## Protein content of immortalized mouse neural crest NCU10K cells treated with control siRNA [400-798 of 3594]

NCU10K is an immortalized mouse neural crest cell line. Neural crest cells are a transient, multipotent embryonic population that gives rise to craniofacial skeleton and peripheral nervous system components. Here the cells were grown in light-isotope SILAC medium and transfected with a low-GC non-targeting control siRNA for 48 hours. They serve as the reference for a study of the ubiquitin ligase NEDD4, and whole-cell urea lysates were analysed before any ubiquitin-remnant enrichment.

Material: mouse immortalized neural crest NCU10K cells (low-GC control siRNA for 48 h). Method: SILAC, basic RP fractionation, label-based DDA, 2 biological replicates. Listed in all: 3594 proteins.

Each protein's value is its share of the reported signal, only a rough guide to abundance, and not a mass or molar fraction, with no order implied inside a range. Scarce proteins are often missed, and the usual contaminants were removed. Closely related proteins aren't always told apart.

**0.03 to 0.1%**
Abce1
Acaa2
Aimp1
Akr1a1
Aldh18a1
Arpc2
Atox1
Atp5pd
Atp6v0d1
Btf3
Capza2
Cars1
Ccn2
Clic1
Cnn3
Col18a1
Col5a1
Cox4i1
Cox6b1
Cttn
Cycs
Dctn2
Ddost
Ddx1
Ddx17
Ddx21
Ddx6
Dnm1l
Dpp3
Dpysl4
Ehd1
Eif3c
Eif3d
Eif3e
Eif3l
Esd
Fbl
Fkbp1a
Fkbp4
Fkbp9
Fn1
G6pdx
Gnb1
Gspt1
Gsr
Hnrnpa0
Immt
Inf2
Kpna2
Lrpprc
Lta4h
Map1b
Mapk3
Mat2a
Mcm4
Mcm5
Mtpn
Napa
Nedd4
Nefm
Niban1
Niban2
Nsfl1c
Numa1
Oxct1
Pc
Pcmt1
Pdcd6ip
Pdia4
Pdzrn3
Postn
Psma2
Psmb1
Psmb5
Psmc1
Psmc3
Psmc4
Psmc5
Psmc6
Psmd12
Puf60
Pycr2
Rac1/Rac3/Rac2
Rbbp7
Rcc2
Rpl10/Rpl10l
Rpl11
Rpl13a
Rpl15
Rpl17
Rpl18
Rpl21
Rpl30
Rpl32
Rpl36
Rps10
Rps11
Rps16
Rps17
Rps18
Rps27l
Rps28
Sae1
Septin11
Serpine1
Sf3b1
Sf3b2
Slc26a2
Slc3a2
Snrpd3
Sparc
Srsf2
Srsf7
Strap
Tardbp
Tmpo
Tppp3
Tuba1b
Uba2
Ubap2l
Upf1
Uqcrc1
Uqcrc2
Utrn
Vdac2
Vps35
Xpo1
Ywhah

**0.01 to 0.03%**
Abcf2
Acadl
Acads
Acsl1
Actr1a
Adam10
Adh5
Adh7
Adsl
Adss2
Aifm1
Aimp2
Ak2
Aldh9a1
Alyref/Alyref2
Anp32a
Anp32e
Anxa11
Api5
Aprt
Arcn1
Arfip1
Arpc4
Arpc5
Atl3
Atp5f1c
Atp5pf
Atxn10
Banf1
Bax
Blmh
Bpnt1
Bub3
Capns1
Caprin1
Capza1
Cat
Cbx3
Cd109
Cd44
Cdk1
Chd4
Ciapin1
Cisd1
Cmpk1
Cnot1
Cnpy2
Col3a1
Col5a2
Col6a2
Colgalt1
Cope
Cops4
Coro1c
Cox5a
Csde1
Cstb
Ctnna1
Ctnnb1
Ctnnd1
Ctps1
Ctsb
Dazap1
Dctn1
Dlat
Dlst
Dnaja1
Dnaja2
Dnajb11
Dnm2
Dst
Dynll2
Echs1
Ecpas
Eif1/Eif1b
Eif2s2
Eif3f
Eif3g
Eif3i
Eif4a3
Eif4b
Eif4g2
Eif4h
Eif5b
Eif6
Elob
Eloc
Entpd2
Epb41l2
Erh
Erp29
Erp44
Etf1
Ewsr1
FAM120A
Farsa
Farsb
Fkbp3
Gamt
Gdi1
Gfap
Glg1
Glod4
Glrx3
Gls
Gmps
Gnas
Gnb2
Got1
Gpc1
Grn
Grpel1
Gsto1
Hadh
Hars1
Hcfc1
Hdgf
Hmgb2
Hnrnph2
Hnrnpr
Hnrnpul2
Hprt1
Hsd17b4
Ide
Idh3b
Idh3g
Igf2r
Ilf2
Ilf3
Impa1
Ipo9
Itga5
Kif5b
Kpna4
Lamp2
Lipa
Lmnb1
Lonp1
Ly6c1/Ly6c2
Manf
Mapk1
Mapre1
Mcm2
Me2
Metap2
Moxd1
Mtco2
Myef2
Myg1
Myh14
Myl3/Myl1
Myo18a
Myo1c
Ndufv1
Ngfr
Nomo1
Nop56
Nop58
Npm3
Nucb1
Nutf2
Ola1
Otub1
P4ha2
Pabpc4
Pak2
Pakap
Parp1
Pck2
Pcyox1
Pdha1
Pdhb
Pfkm
Pfkp
Pgls
Pgm1
Pitrm1
Plbd2
Plod3
Plxnb2
Poglut1
Ppic
Ppm1g
Prdx3
Prdx5
Prps2
Psma3
Psmb2
Psmb3
Psmb4
Psmb6
Psmd14
Psmd4
Psmd5
Psmd6
Psmd7
Pxdn
Pycr3
Qars1
Rab1b
Rab2a
Rab5c
Rad23b
Ranbp2
Rangap1
Rbm14
Rbmxl1
Rcn1
Rhoc
Rpl18a
Rpl19
Rpl22
Rpl23
Rpl24
Rpl8
Rps13
Rps15
Rps15a
Rps19
Rps24
S100a13
S100b
Safb
Sarnp
Scarb2
Sdhb
Sec13
Sec23a
Septin5
Sf1
Sf3a1
Sfxn1
Sfxn3
Sgta
Skp1
Slc25a12
Snrpn/Snrpb
Snu13
Sod2
Spr
Srrm2
Srsf3
Srsf6
Stmn1
Stt3a
Sub1
Suclg2
Tes
Tfg
Tfrc
Timm13
Timp3
Tnks1bp1
Tnpo1
Tomm22
Tpm1
Tpr
Tsn
Tst
Twf1
Txnl1
Txnrd1
U2af2
Ube2k
Ube2n
Ube2v2
Ubqln1
Vwa5a
Wars1
Xpnpep1
Yars1